Title: Whole-cell proteome of Akkermansia muciniphila ATCC BAA-835 grown in brain heart infusion with mucin (1 to 217 of 434)

Akkermansia muciniphila is a strictly anaerobic gut bacterium that lives in the intestinal mucus layer and uses host mucin, a heavily O-glycosylated glycoprotein, as a source of carbon and nitrogen. Here the type strain was grown in rich brain heart infusion medium supplemented with mucin. Whole-cell proteins were separated by SDS-PAGE, digested in the gel and identified by LC-MS/MS, with amounts estimated by spectral counting.

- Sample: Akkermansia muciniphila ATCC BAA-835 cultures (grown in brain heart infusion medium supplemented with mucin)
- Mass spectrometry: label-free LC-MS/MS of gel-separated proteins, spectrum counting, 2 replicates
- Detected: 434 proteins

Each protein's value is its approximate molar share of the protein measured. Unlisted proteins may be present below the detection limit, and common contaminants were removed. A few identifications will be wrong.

- Amuc_2134, DUF4870 domain-containing protein | 2%
- Amuc_1417, Glyceraldehyde-3-phosphate dehydrogenase (B2UKW7_AKKM8) | 1.5%
- Amuc_0999, Sigma 54 modulation protein/ribosomal protein S30EA (B2UQU2_AKKM8) | 1.4%
- Amuc_0162, DUF883 domain-containing protein | 1.4%
- Amuc_1321, Alkyl hydroperoxide reductase/ Thiol specific antioxidant/ Mal allergen (B2UKM2_AKKM8) | 1.3%
- rpsI, 30S ribosomal protein S9 (B2URH5_AKKM8) | 1.2%
- tpiA, Triosephosphate isomerase (B2UP29_AKKM8) | 1.1%
- tuf, Elongation factor Tu | 0.99%
- rplT, Large ribosomal subunit protein bL20 | 0.97%
- rplF, Large ribosomal subunit protein uL6 | 0.97%
- Amuc_0405, Outer membrane chaperone Skp (OmpH) (B2UND1_AKKM8) | 0.96%
- Amuc_1310, 17 kDa surface antigen (B2URP9_AKKM8) | 0.93%
- Amuc_0147, Thioredoxin domain (B2ULU7_AKKM8) | 0.9%
- mdh, Malate dehydrogenase | 0.88%
- rplQ, Large ribosomal subunit protein bL17 | 0.85%
- Amuc_1213, Uncharacterized protein | 0.85%
- Amuc_0468, Transcriptional regulator, DeoR family (B2UNT6_AKKM8) | 0.83%
- Amuc_1642, Enoyl-[acyl-carrier-protein] reductase | 0.82%
- rplM, Large ribosomal subunit protein uL13 | 0.79%
- Amuc_0229, Uncharacterized protein | 0.76%
- Amuc_0237, Arsenate reductase and related (B2UMD1_AKKM8) | 0.76%
- rpsE, 30S ribosomal protein S5 (B2UQM7_AKKM8) | 0.76%
- ilvC, Ketol-acid reductoisomerase (NADP(+)) | 0.76%
- Amuc_0548, MotA/TolQ/ExbB proton channel (B2UP16_AKKM8) | 0.75%
- Amuc_0394, Prepilin-type N-terminal cleavage/methylation domain-containing protein | 0.74%
- Amuc_1026, Peptidyl-prolyl cis-trans isomerase (B2UQW7_AKKM8) | 0.73%
- Amuc_0372, Glutamate decarboxylase (B2UN99_AKKM8) | 0.73%
- Amuc_1703, Ferritin (B2UM77_AKKM8) | 0.73%
- rpsH, 30S ribosomal protein S8 (B2UQM4_AKKM8) | 0.7%
- dapB, 4-hydroxy-tetrahydrodipicolinate reductase | 0.69%
- Amuc_1781, ATPase associated with various cellular activities AAA_3 (B2UMP3_AKKM8) | 0.68%
- Amuc_1282, Peptidyl-prolyl cis-trans isomerase (B2URM2_AKKM8) | 0.66%
- rpsB, 30S ribosomal protein S2 (B2UPX6_AKKM8) | 0.66%
- Amuc_1114, Outer membrane autotransporter barrel domain protein (B2UR55_AKKM8) | 0.65%
- rplI, 50S ribosomal protein L9 (B2URE5_AKKM8) | 0.65%
- rplO, Large ribosomal subunit protein uL15 | 0.64%
- Amuc_1102, Uncharacterized protein | 0.63%
- rplC, Large ribosomal subunit protein uL3 | 0.63%
- rpsC, Small ribosomal subunit protein uS3 | 0.63%
- rpsD, Small ribosomal subunit protein uS4 | 0.63%
- Amuc_2072, Rubrerythrin (B2UPB0_AKKM8) | 0.62%
- frr, Ribosome-recycling factor | 0.62%
- rplJ, 50S ribosomal protein L10 (B2UQY4_AKKM8) | 0.62%
- rpsM, Small ribosomal subunit protein uS13 | 0.61%
- dnaK, Chaperone protein DnaK | 0.61%
- sucD, Succinate--CoA ligase | 0.6%
- pckG, Phosphoenolpyruvate carboxykinase | 0.6%
- Amuc_0362, Uncharacterized protein | 0.6%
- Amuc_1592, Superoxide dismutase (B2ULM5_AKKM8) | 0.59%
- nagB, Glucosamine-6-phosphate deaminase (B2UN29_AKKM8) | 0.59%
- Amuc_0096, Transcriptional regulator, TraR/DksA family (B2ULP7_AKKM8) | 0.58%
- rplA, 50S ribosomal protein L1 (B2UQY5_AKKM8) | 0.57%
- rplD, 50S ribosomal protein L4 (B2UMT9_AKKM8) | 0.57%
- Amuc_1656, Uncharacterized protein | 0.55%
- Amuc_1902, NIF system FeS cluster assembly NifU N-terminal domain-containing protein | 0.54%
- groEL, Chaperonin GroEL | 0.54%
- rplE, 50S ribosomal protein L5 (B2UQM3_AKKM8) | 0.53%
- Amuc_1613, NADH dehydrogenase (Ubiquinone) 24 kDa subunit (B2ULY9_AKKM8) | 0.53%
- Amuc_1589, Aminotransferase (B2ULM2_AKKM8) | 0.53%
- Amuc_0210, 6-phosphofructokinase (B2UMA5_AKKM8) | 0.52%
- pgk, Phosphoglycerate kinase | 0.52%
- Amuc_0543, Tetratricopeptide repeat protein | 0.52%
- sucC, Succinate--CoA ligase [ADP-forming] subunit beta | 0.51%
- Amuc_0031, Nucleotidyl transferase domain-containing protein | 0.51%
- Amuc_1588, YlbF family regulator | 0.5%
- nusG, Transcription termination/antitermination protein NusG (B2UQY7_AKKM8) | 0.49%
- Amuc_1269, Thioredoxin reductase (B2URK9_AKKM8) | 0.49%
- Amuc_0994, 3-oxoacyl-(Acyl-carrier-protein) reductase (B2UQT7_AKKM8) | 0.48%
- tsf, Elongation factor Ts (B2UPX5_AKKM8) | 0.47%
- Amuc_0809, Acetolactate synthase, small subunit (B2UQA7_AKKM8) | 0.47%
- Amuc_0721, Fructose-bisphosphate aldolase, class II (B2UQ23_AKKM8) | 0.46%
- Amuc_0202, Oxaloacetate decarboxylase gamma chain | 0.44%
- rplB, Large ribosomal subunit protein uL2 | 0.44%
- Amuc_1743, Uncharacterized protein | 0.43%
- Amuc_1507, Malonyl CoA-acyl carrier protein transacylase (B2UL55_AKKM8) | 0.42%
- Amuc_1946, Dihydrodipicolinate synthetase (B2UNP3_AKKM8) | 0.42%
- fabH, 3-oxoacyl-[acyl-carrier-protein] synthase 3 (B2UPJ0_AKKM8) | 0.42%
- Amuc_2014, Cysteine synthase (B2UP53_AKKM8) | 0.42%
- gmd, GDP-mannose 4,6-dehydratase (B2URI9_AKKM8) | 0.42%
- dapA, 4-hydroxy-tetrahydrodipicolinate synthase (B2UMF2_AKKM8) | 0.41%
- Amuc_0590, ROK family protein | 0.41%
- Amuc_2137, Nitroreductase (B2UPR8_AKKM8) | 0.41%
- menB, 1,4-dihydroxy-2-naphthoyl-CoA synthase (B2UMY4_AKKM8) | 0.41%
- Amuc_2051, Glutamate dehydrogenase (B2UP90_AKKM8) | 0.41%
- groS, 10 kDa chaperonin (B2UKV7_AKKM8) | 0.39%
- Amuc_1412, Uncharacterized protein | 0.39%
- Amuc_0984, 4Fe-4S ferredoxin iron-sulfur binding domain protein (B2UQS8_AKKM8) | 0.39%
- Amuc_1951, NADH:flavin oxidoreductase/NADH oxidase (B2UNP8_AKKM8) | 0.38%
- Amuc_2077, Polysaccharide export protein (B2UPB5_AKKM8) | 0.38%
- Amuc_0687, Outer membrane autotransporter barrel domain protein (B2UPY9_AKKM8) | 0.38%
- rpmC, 50S ribosomal protein L29 (B2UMT1_AKKM8) | 0.38%
- Amuc_1025, Disulfide bond chaperones of the HSP33 family-like protein (B2UQW6_AKKM8) | 0.38%
- lpxC, Multifunctional fusion protein (B2UNL5_AKKM8) | 0.38%
- argG, Argininosuccinate synthase (B2UP27_AKKM8) | 0.38%
- Amuc_1829, Class II aldolase/adducin family protein (B2UN36_AKKM8) | 0.37%
- ilvE, Branched-chain-amino-acid aminotransferase (B2UQ25_AKKM8) | 0.36%
- Amuc_0535, Phosphoribosylformylglycinamidine synthase (B2UP03_AKKM8) | 0.36%
- Amuc_0816, Beta sliding clamp (B2UQB4_AKKM8) | 0.36%
- Amuc_1125, UDP-glucose 4-epimerase (B2UR66_AKKM8) | 0.35%
- tdh, L-threonine 3-dehydrogenase (B2UMC7_AKKM8) | 0.35%
- Amuc_0581, Meso-diaminopimelate D-dehydrogenase (B2UPE1_AKKM8) | 0.35%
- Amuc_0275, Preprotein translocase, YajC subunit (B2UMR1_AKKM8) | 0.34%
- folD, Bifunctional protein FolD | 0.34%
- arcB, Ornithine carbamoyltransferase | 0.34%
- Amuc_1229, Uncharacterized protein | 0.33%
- fucI, L-fucose isomerase (B2UN39_AKKM8) | 0.33%
- Amuc_1896, Histone family protein DNA-binding protein (B2UNJ4_AKKM8) | 0.33%
- Amuc_2041, Efflux transporter, RND family, MFP subunit (B2UP80_AKKM8) | 0.33%
- Amuc_0476, Uncharacterized protein | 0.32%
- Amuc_0029, NAD-dependent epimerase/dehydratase (B2UL87_AKKM8) | 0.31%
- Amuc_1983, Methylmalonyl-CoA mutase, large subunit (B2UNS8_AKKM8) | 0.31%
- Amuc_1500, Polysaccharide deacetylase (B2UL49_AKKM8) | 0.31%
- pfkA, ATP-dependent 6-phosphofructokinase (B2UL30_AKKM8) | 0.31%
- Amuc_1190, Alcohol dehydrogenase zinc-binding domain protein (B2URD0_AKKM8) | 0.3%
- rpoA, DNA-directed RNA polymerase subunit alpha (B2UL53_AKKM8) | 0.3%
- kbl, 2-amino-3-ketobutyrate coenzyme A ligase (B2ULD3_AKKM8) | 0.29%
- Amuc_1903, GGGtGRT protein | 0.29%
- Amuc_0017, Glycosyl hydrolase family 109 protein 1 | 0.29%
- rpsJ, Small ribosomal subunit protein uS10 | 0.28%
- hisG, ATP phosphoribosyltransferase (B2UR48_AKKM8) | 0.28%
- Amuc_0985, Succinate dehydrogenase or fumarate reductase, flavoprotein subunit (B2UQS9_AKKM8) | 0.28%
- gpmI, 2,3-bisphosphoglycerate-independent phosphoglycerate mutase | 0.28%
- eno, Enolase (B2URC4_AKKM8) | 0.28%
- Amuc_0281, Histone family protein DNA-binding protein (B2UMR7_AKKM8) | 0.27%
- atpD, ATP synthase subunit beta (B2UNX4_AKKM8) | 0.27%
- Amuc_1100, Uncharacterized protein | 0.26%
- atpA, ATP synthase subunit alpha (B2UNX6_AKKM8) | 0.26%
- guaB, Inosine-5'-monophosphate dehydrogenase (B2UQ38_AKKM8) | 0.26%
- Amuc_2055, Rubrerythrin diiron-binding domain-containing protein | 0.25%
- htpG, Chaperone protein HtpG (B2UP42_AKKM8) | 0.25%
- rpsO, Small ribosomal subunit protein uS15 | 0.25%
- rplX, Large ribosomal subunit protein uL24 | 0.25%
- Amuc_0155, Phosphoglucomutase/phosphomannomutase alpha/beta/alpha domain I (B2ULV5_AKKM8) | 0.25%
- glsA, Glutaminase | 0.24%
- purH, Bifunctional purine biosynthesis protein PurH (B2URE6_AKKM8) | 0.24%
- Amuc_1684, TonB-dependent receptor (B2UM58_AKKM8) | 0.24%
- Amuc_0235, Alpha-glucan phosphorylase (B2UMC9_AKKM8) | 0.24%
- Amuc_2167, Oligopeptidase A (B2UPU6_AKKM8) | 0.24%
- rpsP, Small ribosomal subunit protein bS16 | 0.23%
- Amuc_0457, Phosphoribosylformylglycinamidine cyclo-ligase (B2UNI3_AKKM8) | 0.23%
- Amuc_2144, Fumarate hydratase class I (B2UPS4_AKKM8) | 0.23%
- Amuc_0799, Pyruvate flavodoxin/ferredoxin oxidoreductase domain protein (B2UQ98_AKKM8) | 0.22%
- Amuc_2034, Methylmalonyl-CoA carboxytransferase (B2UP73_AKKM8) | 0.22%
- clpB, Chaperone protein ClpB (B2UQD4_AKKM8) | 0.22%
- rplY, Large ribosomal subunit protein bL25 | 0.22%
- Amuc_1409, Uncharacterized protein | 0.22%
- Amuc_1974, Pyruvate, phosphate dikinase (B2UNS1_AKKM8) | 0.22%
- rpsT, Small ribosomal subunit protein bS20 | 0.22%
- Amuc_1538, OsmC family protein (B2ULH2_AKKM8) | 0.21%
- Amuc_0513, Uncharacterized protein | 0.21%
- rpsN, Small ribosomal subunit protein uS14 | 0.21%
- rpsS, Small ribosomal subunit protein uS19 | 0.21%
- tig, Trigger factor | 0.21%
- gltX, Glutamate--tRNA ligase | 0.21%
- Amuc_1774, Glycyl-tRNA synthetase (B2UMN6_AKKM8) | 0.21%
- Amuc_1101, Cell division protein FtsA (B2UR42_AKKM8) | 0.21%
- Amuc_2103, Methionine--tRNA ligase (B2UPN4_AKKM8) | 0.2%
- Amuc_1911, Iron-containing alcohol dehydrogenase (B2UNK9_AKKM8) | 0.2%
- Amuc_0705, D-isomer specific 2-hydroxyacid dehydrogenase NAD-binding (B2UQ07_AKKM8) | 0.2%
- Amuc_1074, Sulfatase (B2UR15_AKKM8) | 0.2%
- rpsF, Small ribosomal subunit protein bS6 | 0.2%
- rplR, 50S ribosomal protein L18 (B2UQM6_AKKM8) | 0.2%
- efp, Elongation factor P (B2UQH2_AKKM8) | 0.19%
- Amuc_1454, Polymer-forming cytoskeletal protein | 0.19%
- hisI, Phosphoribosyl-AMP cyclohydrolase (B2UPH1_AKKM8) | 0.19%
- Amuc_1411, Uncharacterized protein | 0.18%
- Amuc_1863, Single-stranded DNA-binding protein (B2UN66_AKKM8) | 0.18%
- Amuc_2026, Beta-lactamase domain protein (B2UP65_AKKM8) | 0.18%
- def, Peptide deformylase (B2UN70_AKKM8) | 0.18%
- Amuc_1467, DOMON-like domain-containing protein | 0.18%
- Amuc_1611, Ferredoxin (B2ULY7_AKKM8) | 0.18%
- Amuc_0247, 30S ribosomal protein S1 (B2UME1_AKKM8) | 0.18%
- Amuc_1608, NADH-quinone oxidoreductase subunit J (B2ULY4_AKKM8) | 0.18%
- Amuc_0458, Glutamine amidotransferase class-II (B2UNI4_AKKM8) | 0.17%
- rpsQ, 30S ribosomal protein S17 (B2UMT0_AKKM8) | 0.17%
- Amuc_0746, Protein-export membrane protein SecG (B2UQ47_AKKM8) | 0.17%
- Amuc_0576, Peptidase M16 domain protein (B2UPD6_AKKM8) | 0.17%
- purC, Phosphoribosylaminoimidazole-succinocarboxamide synthase | 0.17%
- Amuc_1440, Nitroreductase (B2UKY9_AKKM8) | 0.16%
- rpoB, DNA-directed RNA polymerase subunit beta (B2UQY2_AKKM8) | 0.16%
- grpE, Protein GrpE (B2UL08_AKKM8) | 0.16%
- Amuc_1763, Pyridoxal phosphate homeostasis protein (B2UMM5_AKKM8) | 0.16%
- rplN, Large ribosomal subunit protein uL14 | 0.16%
- Amuc_1569, Uncharacterized protein | 0.15%
- rpoC, DNA-directed RNA polymerase subunit beta' | 0.15%
- Amuc_1689, Dihydrolipoyl dehydrogenase (B2UM63_AKKM8) | 0.15%
- Amuc_0384, Maltose O-acetyltransferase (B2UNB1_AKKM8) | 0.15%
- Amuc_0691, Thioredoxin (B2UPZ3_AKKM8) | 0.15%
- Amuc_0435, Uncharacterized protein | 0.15%
- floA, Flotillin-like protein FloA | 0.14%
- Amuc_1779, DUF4381 domain-containing protein | 0.14%
- Amuc_1230, Uncharacterized protein | 0.14%
- Amuc_0948, N-acetylglucosamine-6-phosphate deacetylase (B2UQP5_AKKM8) | 0.14%
- lpxA, Acyl-[acyl-carrier-protein]--UDP-N-acetylglucosamine O-acyltransferase | 0.13%
- Amuc_0946, DJ-1 family protein (B2UQP3_AKKM8) | 0.13%
- pyrH, Uridylate kinase (B2UKM0_AKKM8) | 0.12%
- Amuc_0949, Peptidyl-prolyl cis-trans isomerase (B2UQP6_AKKM8) | 0.12%
- Amuc_0547, Biopolymer transporter ExbD | 0.12%
- Amuc_0865, Rubrerythrin (B2UQG3_AKKM8) | 0.12%
- Amuc_0694, HlyD family efflux transporter periplasmic adaptor subunit | 0.11%
- Amuc_1264, Polyprenyl synthetase (B2URK4_AKKM8) | 0.11%
- Amuc_2057, Thioredoxin domain-containing protein | 0.11%
- atpF, ATP synthase subunit b | 0.11%
- Amuc_1099, Uncharacterized protein | 0.11%
- Amuc_0807, TrkA-N domain protein (B2UQA5_AKKM8) | 0.11%
- Amuc_0730, ATP-grasp domain-containing protein | 0.11%
- thiG, Thiazole synthase (B2UQ18_AKKM8) | 0.11%
- Amuc_0970, SSS sodium solute transporter superfamily (B2UQR7_AKKM8) | 0.11%
- Amuc_1726, NAD-dependent epimerase/dehydratase (B2UMI8_AKKM8) | 0.11%
- purA, Adenylosuccinate synthetase (B2UPQ6_AKKM8) | 0.11%
- Amuc_0166, Twitching motility protein (B2ULW6_AKKM8) | 0.1%
- Amuc_0097, ROK family protein (B2ULP8_AKKM8) | 0.1%
- Amuc_1219, Uncharacterized protein | 0.1%
- Amuc_0834, Transcriptional regulator, MarR family with acetyltransferase activity (B2UQD2_AKKM8) | 0.1%
- Amuc_0986, Succinate dehydrogenase (Or fumarate reductase) cytochrome b subunit, b558 family (B2UQT0_AKKM8) | 0.1%
- Amuc_0610, Tetratricopeptide TPR_2 repeat protein (B2UPH0_AKKM8) | 0.1%
- Amuc_0913, ATP/cobalamin adenosyltransferase (B2UQL0_AKKM8) | 0.1%

The most abundant proteins include glycolytic enzymes such as glyceraldehyde-3-phosphate dehydrogenase and triosephosphate isomerase, elongation factor Tu and many ribosomal proteins, as expected for growing cells. Several defences against oxidative stress also rank high, including an alkyl hydroperoxide reductase, superoxide dismutase, rubrerythrin and ferritin, which may help this anaerobe cope with oxygen near the gut lining. A number of poorly characterized proteins, such as DUF4870 and DUF883 domain proteins, are among the most abundant.